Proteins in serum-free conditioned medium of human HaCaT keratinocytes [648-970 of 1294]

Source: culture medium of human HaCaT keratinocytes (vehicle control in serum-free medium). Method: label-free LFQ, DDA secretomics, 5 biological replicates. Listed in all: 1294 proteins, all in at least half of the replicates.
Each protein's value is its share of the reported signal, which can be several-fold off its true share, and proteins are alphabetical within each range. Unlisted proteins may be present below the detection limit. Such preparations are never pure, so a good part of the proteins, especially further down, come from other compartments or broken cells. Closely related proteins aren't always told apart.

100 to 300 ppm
gene_name	known_location
ACLY	cytoplasm and cytosol
AGR2	secreted and endoplasmic reticulum
AIFM1	mitochondrion and cytoplasm
ALYREF	nucleus and cytoplasm
ARPC1B	cytoplasm and cytoskeleton
ATOX1	
ATP5PO	mitochondrion
ATRN	cell membrane and secreted
BAG3	nucleus and cytoplasm
BTF3	cytoplasm and nucleus
CFB	secreted and cell surface
CXCL1	secreted
DKC1	nucleus and nucleolus
DYNC1I2	cytoplasm and cytoskeleton
EIF3G	cytoplasm and nucleus
EPRS1	cytoplasm and cytosol
EVPL	cell junction and desmosome
FAM3C	secreted and cytoplasmic vesicle
FBN2	secreted and extracellular space
GCLC	
IGFBP2	secreted
ILF2	nucleus and nucleolus
INHBA	secreted
JPT2	cytoplasm and nucleus
KIF5B	cytoplasm and cytoskeleton
LMAN2	endoplasmic reticulum and Golgi
MAPRE1	cytoplasm and cytoskeleton
MYCBP	cytoplasm and nucleus
NAP1L1	nucleus and melanosome
NOLC1	nucleus and nucleolus
NONO	nucleus and nucleolus
NUTF2	cytoplasm and cytosol
PDAP1	
PDGFA	secreted
PDIA6	endoplasmic reticulum and cell membrane
PFDN1	
PHF5A	nucleus
PVR	cell membrane and secreted
RPS26	cytoplasm and cytosol
SCP2	peroxisome and cytoplasm
SEPTIN11	cytoplasm and cytoskeleton
SF1	nucleus
SNRPC	nucleus
SSB	nucleus
SSRP1	nucleus and nucleolus
THRAP3	nucleus and nucleoplasm
TJP2	cell junction and adherens junction
TWSG1	secreted
TXNL1	cytoplasm and nucleus
U2AF2	nucleus
UBE2I	nucleus and cytoplasm
UGP2	cytoplasm
VAPB	endoplasmic reticulum
XRCC5	nucleus and nucleolus

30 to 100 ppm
symbol	known_location
AARS1	cytoplasm and nucleus
ACIN1	nucleus and nucleoplasm
ACOT7	cytoplasm and cytosol
ACTR2	cytoplasm and cytoskeleton
ADAM17	cell membrane
ADAMTSL4	secreted and extracellular space
ADSS2	cytoplasm and mitochondrion
AKR1C2	cytoplasm and cytosol
ALDH1A3	cytoplasm
APEH	cytoplasm
ARPC3	cytoplasm and cytoskeleton
ARPC5	cytoplasm and cytoskeleton
ATIC	cytoplasm and cytosol
ATP1A1	cell membrane and basolateral cell membrane
ATP1B3	apical cell membrane and basolateral cell membrane
ATP5IF1	mitochondrion
ATP5ME	mitochondrion
ATP6V1G1	apical cell membrane
ATXN2L	membrane and cytoplasm
AXL	cell membrane
B4GALT1	Golgi and cell membrane
B4GALT4	Golgi and secreted
BOLA2	cytoplasm and nucleus
BSG	melanosome and cell membrane
BUB3	nucleus and chromosome
CANT1	endoplasmic reticulum and Golgi
CAPN1	cytoplasm and cell membrane
CBR1	cytoplasm
CCDC86	nucleus and chromosome
CCN1	secreted
CCT7	cytoplasm
CDC42	cell membrane and cytoplasm
CDC5L	nucleus and cytoplasm
CHCHD3	mitochondrion and cytoplasm
CHMP4B	cytoplasm and cytosol
CIAPIN1	cytoplasm and nucleus
CISD1	mitochondrion
CLINT1	cytoplasm and perinuclear region
CLTA	cytoplasmic vesicle membrane and membrane
CMPK1	nucleus and cytoplasm
CNN2	
CNN3	
CNPY2	endoplasmic reticulum
COPS3	cytoplasm and nucleus
CORO1B	cytoplasm and cytoskeleton
COTL1	cytoplasm and cytoskeleton
COX4I1	mitochondrion
COX6A1	mitochondrion
COX6C	mitochondrion
CRK	cytoplasm and cell membrane
CRYZ	cytoplasm
CTNNB1	cytoplasm and nucleus
CTSA	lysosome
CTSS	lysosome and secreted
DAZAP1	cytoplasm and nucleus
DCTN2	cytoplasm and cytoskeleton
DDT/DDTL	cytoplasm
DDX1	nucleus and cytoplasm
DDX39B/DDX39A	nucleus and cytoplasm
DENR	cytoplasm
DHX9	nucleus and nucleoplasm
DIAPH1	cell membrane and cell projection
DNAJC7	cytoplasm and nucleus
DNAJC9	nucleus and cytoplasm
DPYSL2	cytoplasm and cytosol
DYNLL1/DYNLL2	cytoplasm and cytoskeleton
DYNLRB1/DYNLRB2	cytoplasm and cytoskeleton
EEA1	cytoplasm and early endosome membrane
EIF1/EIF1B	cytoplasm
EIF2S1	cytoplasm and stress granule
EIF3B	cytoplasm and stress granule
EIF3C/EIF3CL	cytoplasm
EIF3D	cytoplasm
EIF3E	cytoplasm and nucleus
EIF3H	cytoplasm
EIF4B	
EIF5	cytoplasm
EIF5B	cytoplasm
ELOC	nucleus
ENY2	nucleus and nucleoplasm
EPB41L1	cytoplasm and cytoskeleton
ERP44	endoplasmic reticulum
FBL	nucleus and nucleolus
FBP1	
FSTL3	secreted and nucleus
FUS	nucleus
GALNT2	Golgi and secreted
GANAB	endoplasmic reticulum and Golgi
GAST	secreted
GCSH	mitochondrion
GLUL	cytoplasm and cytosol
GOLM1	Golgi
GRPEL1	mitochondrion
GTF2F1	nucleus
H1-1	nucleus and chromosome
H2AC21	nucleus and chromosome
H2BC26	nucleus and chromosome
HARS1	cytoplasm
HCFC1	cytoplasm and nucleus
HLA-B	cell membrane and endoplasmic reticulum
HLA-H	cell membrane
HNRNPF	nucleus and nucleoplasm
HNRNPH1/HNRNPH2	nucleus and nucleoplasm
HNRNPR	nucleus and microsome
HNRNPUL2	nucleus
HP1BP3	nucleus and chromosome
HYOU1	endoplasmic reticulum
IQGAP1	cell membrane and nucleus
ITGB1	cell membrane and cell projection
ITGB4	cell membrane and cell junction
KARS1	cytoplasm and cytosol
KHDRBS1	nucleus and cytoplasm
KIF23	nucleus and cytoplasm
KPNB1	cytoplasm and nucleus
LAMP1	lysosome and endosome membrane
LFNG	Golgi
LIN7C	cell membrane and basolateral cell membrane
LOXL2	secreted and extracellular space
LRG1	secreted
LSM3	nucleus
LTBP4	secreted and extracellular space
LUC7L2	nucleus and nucleoplasm
LUZP2	secreted
MANF	secreted and endoplasmic reticulum
MAT2A	
MAT2B	
MBTPS1	endoplasmic reticulum and Golgi
METAP2	cytoplasm
METRNL	secreted
MIX23	
MMP9	secreted and extracellular space
MRPL12	mitochondrion
MT1X	
MT2A/MT1G	
MTA2	nucleus
MTAP	cytoplasm and nucleus
MTDH	endoplasmic reticulum and nucleus
MTHFD1	cytoplasm
MYO18A	Golgi and cytoplasm
NAMPT	nucleus and cytoplasm
NENF	secreted and extracellular space
NOP2	nucleus and nucleolus
NPEPPS	cytoplasm and cytosol
NRG1	cell membrane and secreted
NUDT21	nucleus and cytoplasm
OAF	
OTUB1	cytoplasm
PACSIN2	cytoplasm and cytoskeleton
PACSIN3	cytoplasm and cell membrane
PAICS	
PCBD1	cytoplasm and nucleus
PCBP2	nucleus and cytoplasm
PDCD5	
PDCD6IP	cytoplasm and cytosol
PGLS	cytoplasm
PHB2	mitochondrion and cytoplasm
PHPT1	cytoplasm
PICALM	cell membrane and membrane
PIN4	nucleus and nucleolus
PKP1	cell junction and desmosome
PKP3	nucleus and cell junction
PLAT	secreted and extracellular space
PLCB3	cytoplasm and membrane
PLIN3	lipid droplet and endosome membrane
PLOD1	rough endoplasmic reticulum membrane
PLRG1	nucleus
PNN	nucleus and cell junction
PNP	cytoplasm
PPM1G	cytoplasm and membrane
PPP1R14B	cytoplasm
PPP2R1A	cytoplasm and nucleus
PPT1	lysosome and secreted
PROCR	membrane
PRPF19	nucleus and nucleoplasm
PRRC2C	cytoplasm and stress granule
PRSS23	secreted
PSMB4	cytoplasm and nucleus
PSMC3	cytoplasm and nucleus
PSMC4	cytoplasm and nucleus
PSMD6	
PSMD9	
PSME3	nucleus and cytoplasm
PTHLH	secreted and cytoplasm
RAB11A/RAB11B	cell membrane and endosome membrane
RAB7A	cytoplasmic vesicle and phagosome membrane
RAC1/RAC2/RAC3	cell membrane and melanosome
RACGAP1	nucleus and cytoplasm
RACK1	cell membrane and cytoplasm
RAE1	cytoplasm and nucleus
RALY	nucleus
RARS1	cytoplasm and cytosol
RBBP7	nucleus
RBM3	nucleus and cytoplasm
RBM8A	nucleus and cytoplasm
RCC1	nucleus and chromosome
RHOA/RHOC	cell membrane and cytoplasm
RNPS1	nucleus and cytoplasm
RPL31	cytoplasm
RPL37A	cytoplasm
RPL38	cytoplasm
RPL39P5/RPL39	
RPN1	endoplasmic reticulum and melanosome
RPRD1B	nucleus
RPS10/RPS10P5	cytoplasm and nucleus
RPS15	cytoplasm
RPS9	cytoplasm and nucleus
RSL1D1	nucleus and nucleolus
RSU1	
RTCB	nucleus and cytoplasm
RUVBL2	nucleus and nucleoplasm
S100A8	secreted and cytoplasm
SAA1	secreted
SART1	nucleus
SDC1	membrane and secreted
SERPINB6	cytoplasm
SF3A1	nucleus
SF3A3	nucleus
SF3B1	nucleus
SF3B3	nucleus
SHISA5	endoplasmic reticulum and nucleus
SLIRP	mitochondrion and nucleus
SLK	cytoplasm
SLTM	nucleus
SMAP	
SMC1A	nucleus and chromosome
SNRPA	nucleus
SNRPA1	nucleus
SNRPF	cytoplasm and cytosol
SNU13	nucleus and nucleolus
SOD2	mitochondrion
SORL1	Golgi and endosome membrane
SQSTM1	cytoplasmic vesicle and autophagosome
SRRM2	nucleus
SRSF1	cytoplasm and nucleus
SRSF2	nucleus and nucleoplasm
STRAP	cytoplasm and nucleus
SULF2	endoplasmic reticulum and Golgi
SUMF2	endoplasmic reticulum
SUMO1/SUMO1P1	nucleus and cytoplasm
SUPT16H	nucleus and chromosome
TAX1BP3	cytoplasm and nucleus
TCEA1	nucleus
TCP1	cytoplasm and cytosol
THSD4	secreted and extracellular space
TIMM10	mitochondrion
TIMM13	mitochondrion
TIMM8A	mitochondrion
TNFRSF21	cell membrane
TOMM70	mitochondrion
TPD52L1	
TPM1	cytoplasm and cytoskeleton
TSTD1	cytoplasm and perinuclear region
TTC1	
TXNDC12	endoplasmic reticulum
TXNDC5	endoplasmic reticulum
U2AF1/U2AF1L4	nucleus
UBAP2L	nucleus and chromosome
UBQLN1/UBQLN4	cytoplasm and nucleus
UCHL3	cytoplasm
UFM1	nucleus and cytoplasm
ULBP2/RAET1L	cell membrane and endoplasmic reticulum
UQCRH	mitochondrion
VAPA	endoplasmic reticulum and cell membrane
VASP	cytoplasm and cytoskeleton
VBP1	cytoplasm and nucleus
WDR1	cytoplasm and cytoskeleton
WIPF2	cytoplasm and cytoskeleton
YAP1	cytoplasm and nucleus
ZNF207	nucleus and chromosome